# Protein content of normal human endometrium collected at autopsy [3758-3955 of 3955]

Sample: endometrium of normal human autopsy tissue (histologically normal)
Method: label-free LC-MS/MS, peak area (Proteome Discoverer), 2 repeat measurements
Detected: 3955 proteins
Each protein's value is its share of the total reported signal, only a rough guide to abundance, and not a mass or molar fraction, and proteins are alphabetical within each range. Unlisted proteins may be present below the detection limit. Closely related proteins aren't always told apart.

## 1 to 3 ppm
ABCB10 (ATP-binding cassette sub-family B member 10, mitochondrial)
ABHD12 (Lysophosphatidylserine lipase ABHD12)
ABI3BP (Target of Nesh-SH3)
ABRAXAS2 (BRISC complex subunit Abraxas 2)
ACTL6B (Actin-like protein 6B)
ADGRL2 (Adhesion G protein-coupled receptor L2)
AGBL1 (Cytosolic carboxypeptidase 4)
AGFG1 (Arf-GAP domain and FG repeat-containing protein 1)
AKTIP (AKT-interacting protein)
ANXA13 (Annexin A13)
APOBEC3C (DNA dC->dU-editing enzyme APOBEC-3C)
ARFGEF2 (Brefeldin A-inhibited guanine nucleotide-exchange protein 2)
ARMC8 (Armadillo repeat-containing protein 8)
AVL9 (Late secretory pathway protein AVL9 homolog)
B3GAT3 (Galactosylgalactosylxylosylprotein 3-beta-glucuronosyltransferase 3)
BAZ2B (Bromodomain adjacent to zinc finger domain protein 2B)
BIN2 (Bridging integrator 2)
BMS1 (Ribosome biogenesis protein BMS1 homolog)
C1QB (Complement C1q subcomponent subunit B)
C2orf88 (Small membrane A-kinase anchor protein)
C8B (Complement component C8 beta chain)
CAMK1D (Calcium/calmodulin-dependent protein kinase type 1D)
CCZ1B (Vacuolar fusion protein CCZ1 homolog B)
CDC73 (Parafibromin)
CELSR1 (Cadherin EGF LAG seven-pass G-type receptor 1)
CHAMP1 (Chromosome alignment-maintaining phosphoprotein 1)
CHMP7 (Charged multivesicular body protein 7)
CNOT6 (CCR4-NOT transcription complex subunit 6)
COG2 (Conserved oligomeric Golgi complex subunit 2)
COMMD1 (COMM domain-containing protein 1)
CRELD1 (Protein disulfide isomerase CRELD1)
CTNNAL1 (Alpha-catulin)
DCAKD (Dephospho-CoA kinase domain-containing protein)
DENND2D (DENN domain-containing protein 2D)
DHRS7B (Dehydrogenase/reductase SDR family member 7B)
DHX38 (Pre-mRNA-splicing factor ATP-dependent RNA helicase PRP16)
DNAH17 (Dynein axonemal heavy chain 17)
DNAH9 (Dynein axonemal heavy chain 9)
DUOX2 (Dual oxidase 2)
EGFR (Epidermal growth factor receptor)
ELMO2 (Engulfment and cell motility protein 2)
EP300 (Histone acetyltransferase p300)
ERBB2 (Receptor tyrosine-protein kinase erbB-2)
EXOC8 (Exocyst complex component 8)
EYA2 (Protein phosphatase EYA2)
FAM120C (Constitutive coactivator of PPAR-gamma-like protein 2)
FIBP (Acidic fibroblast growth factor intracellular-binding protein)
FMNL2 (Formin-like protein 2)
FMNL3 (Formin-like protein 3)
GBF1 (Golgi-specific brefeldin A-resistance guanine nucleotide exchange factor 1)
GGA2 (ADP-ribosylation factor-binding protein GGA2)
GOLGA2 (Golgin subfamily A member 2)
GTF2F1 (General transcription factor IIF subunit 1)
HECTD1 (E3 ubiquitin-protein ligase HECTD1)
HOOK1 (Protein Hook homolog 1)
IKBKG (NF-kappa-B essential modulator)
INPPL1 (Phosphatidylinositol 3,4,5-trisphosphate 5-phosphatase 2)
KCNH1 (Voltage-gated delayed rectifier potassium channel KCNH1)
KIF1A (Kinesin-like protein KIF1A)
KIFC1 (Kinesin-like protein KIFC1)
KYNU (Kynureninase)
LIMA1 (LIM domain and actin-binding protein 1)
LLGL1 (Lethal(2) giant larvae protein homolog 1)
LMO7 (LIM domain only protein 7)
LMOD1 (Leiomodin-1)
MALT1 (Mucosa-associated lymphoid tissue lymphoma translocation protein 1)
MAP4K4 (Mitogen-activated protein kinase kinase kinase kinase 4)
MDC1 (Mediator of DNA damage checkpoint protein 1)
MDN1 (Midasin)
MED12 (Mediator of RNA polymerase II transcription subunit 12)
MGAT2 (Alpha-1,6-mannosyl-glycoprotein 2-beta-N-acetylglucosaminyltransferase)
MICU1 (Calcium uptake protein 1, mitochondrial)
MOB2 (MOB kinase activator 2)
MON2 (Protein MON2 homolog)
MPHOSPH10 (U3 small nucleolar ribonucleoprotein protein MPP10)
MPHOSPH8 (M-phase phosphoprotein 8)
MPRIP (Myosin phosphatase Rho-interacting protein)
MRGPRF (Mas-related G-protein coupled receptor member F)
MRTFA (Myocardin-related transcription factor A)
MTMR14 (Phosphatidylinositol-3,5-bisphosphate 3-phosphatase MTMR14)
MYO5C (Unconventional myosin-Vc)
NCAPD2 (Condensin complex subunit 1)
NCF2 (Neutrophil cytosol factor 2)
NLRX1 (NLR family member X1)
NRM (Nurim)
NUP107 (Nuclear pore complex protein Nup107)
OSBPL1A (Oxysterol-binding protein-related protein 1)
OXA1L (Mitochondrial inner membrane protein OXA1L)
PAAF1 (Proteasomal ATPase-associated factor 1)
PALD1 (Paladin)
PGAM5 (Serine/threonine-protein phosphatase PGAM5, mitochondrial)
PKN1 (Serine/threonine-protein kinase N1)
PKP4 (Plakophilin-4)
PLEKHA2 (Pleckstrin homology domain-containing family A member 2)
PM20D2 (Xaa-Arg dipeptidase)
POLR1D (Protein POLR1D, isoform 2)
PREX1 (Phosphatidylinositol 3,4,5-trisphosphate-dependent Rac exchanger 1 protein)
PRKAR1B (cAMP-dependent protein kinase type I-beta regulatory subunit)
PRTFDC1 (Phosphoribosyltransferase domain-containing protein 1)
PSMG2 (Proteasome assembly chaperone 2)
PTGR2 (Prostaglandin reductase 2)
PTN (Pleiotrophin)
PTPRA (Receptor-type tyrosine-protein phosphatase alpha)
PTPRM (Receptor-type tyrosine-protein phosphatase mu)
PTX3 (Pentraxin-related protein PTX3)
PUM3 (Pumilio homolog 3)
RAB9A (Ras-related protein Rab-9A)
RBFOX1 (RNA binding protein fox-1 homolog 1)
RBFOX3 (RNA binding protein fox-1 homolog 3)
RBM27 (RNA-binding protein 27)
RBSN (Rabenosyn-5)
RENBP (N-acylglucosamine 2-epimerase)
RIF1 (Telomere-associated protein RIF1)
RPS6KA4 (Ribosomal protein S6 kinase alpha-4)
RRM2 (Ribonucleoside-diphosphate reductase subunit M2)
SEMA4C (Semaphorin-4C)
SERPINA7 (Thyroxine-binding globulin)
SH3KBP1 (SH3 domain-containing kinase-binding protein 1)
SLC12A9 (Solute carrier family 12 member 9)
SNX17 (Sorting nexin-17)
SNX27 (Sorting nexin-27)
SPATS2L (SPATS2-like protein)
SRP19 (Signal recognition particle 19 kDa protein)
STX5 (Syntaxin-5)
SVIL (Supervillin)
SYBU (Syntabulin)
SZT2 (KICSTOR complex protein SZT2)
TARBP2 (RISC-loading complex subunit TARBP2)
TBCE (Tubulin-specific chaperone E)
TGFBRAP1 (Transforming growth factor-beta receptor-associated protein 1)
TGOLN2 (Trans-Golgi network integral membrane protein 2)
THOC3 (THO complex subunit 3)
TK2 (Thymidine kinase 2, mitochondrial)
TMEM41A (Transmembrane protein 41A)
TNFAIP8L3 (Tumor necrosis factor alpha-induced protein 8-like protein 3)
TOMM22 (Mitochondrial import receptor subunit TOM22 homolog)
TRIM16 (Tripartite motif-containing protein 16)
TRIM56 (E3 ubiquitin-protein ligase TRIM56)
TTC38 (Tetratricopeptide repeat protein 38)
UIMC1 (BRCA1-A complex subunit RAP80)
URB1 (Nucleolar pre-ribosomal-associated protein 1)
USP34 (Ubiquitin carboxyl-terminal hydrolase 34)
USP40 (Ubiquitin carboxyl-terminal hydrolase 40)
USP46 (Ubiquitin carboxyl-terminal hydrolase 46)
UTP20 (Small subunit processome component 20 homolog)
VARS2 (Valine--tRNA ligase, mitochondrial)
VPS33B (Vacuolar protein sorting-associated protein 33B)
VPS35L (VPS35 endosomal protein-sorting factor-like)
VPS53 (Vacuolar protein sorting-associated protein 53 homolog)
VWA1 (von Willebrand factor A domain-containing protein 1)
WDR26 (WD repeat-containing protein 26)
WDR43 (WD repeat-containing protein 43)
WDR91 (WD repeat-containing protein 91)
WFS1 (Wolframin)
XAB2 (Pre-mRNA-splicing factor SYF1)
XRN1 (5'-3' exoribonuclease 1)
ZFAND2B (AN1-type zinc finger protein 2B)
ZNF518B (Zinc finger protein 518B)
ZNG1A (Zinc-regulated GTPase metalloprotein activator 1A)

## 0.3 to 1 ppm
ABCA12 (Glucosylceramide transporter ABCA12)
AHCTF1 (Protein ELYS)
ARHGEF16 (Rho guanine nucleotide exchange factor 16)
ATG9A (Autophagy-related protein 9A)
CCL21 (C-C motif chemokine 21)
CCM2 (Cerebral cavernous malformations 2 protein)
CCNL2 (Cyclin-L2)
CD99 (CD99 antigen)
CELF2 (CUGBP Elav-like family member 2)
CEP170 (Centrosomal protein of 170 kDa)
COG1 (Conserved oligomeric Golgi complex subunit 1)
CYBA (Cytochrome b-245 light chain)
DNAH8 (Dynein axonemal heavy chain 8)
DOCK3 (Dedicator of cytokinesis protein 3)
DYNC2H1 (Cytoplasmic dynein 2 heavy chain 1)
FRYL (Protein furry homolog-like)
HOOK2 (Protein Hook homolog 2)
LCMT1 (Leucine carboxyl methyltransferase 1)
LRRC14 (Leucine-rich repeat-containing protein 14)
MAEA (E3 ubiquitin-protein transferase MAEA)
MIOS (GATOR2 complex protein MIOS)
MLST8 (Target of rapamycin complex subunit LST8)
MRM3 (rRNA methyltransferase 3, mitochondrial)
MYO1F (Unconventional myosin-If)
PIGO (GPI ethanolamine phosphate transferase 3, catalytic subunit)
RBBP5 (Retinoblastoma-binding protein 5)
RBKS (Ribokinase)
RFC1 (Replication factor C subunit 1)
SIPA1 (Signal-induced proliferation-associated protein 1)
SMG5 (Nonsense-mediated mRNA decay factor SMG5)
ST14 (Suppressor of tumorigenicity 14 protein)
TBC1D2B (TBC1 domain family member 2B)
TTC7B (Tetratricopeptide repeat protein 7B)
UBR1 (E3 ubiquitin-protein ligase UBR1)
VAV2 (Guanine nucleotide exchange factor VAV2)

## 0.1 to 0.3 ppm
NSUN5 (28S rRNA (cytosine-C(5))-methyltransferase)
POLR1B (DNA-directed RNA polymerase I subunit RPA2)
POLR2D (DNA-directed RNA polymerase II subunit RPB4)
RNF170 (E3 ubiquitin-protein ligase RNF170)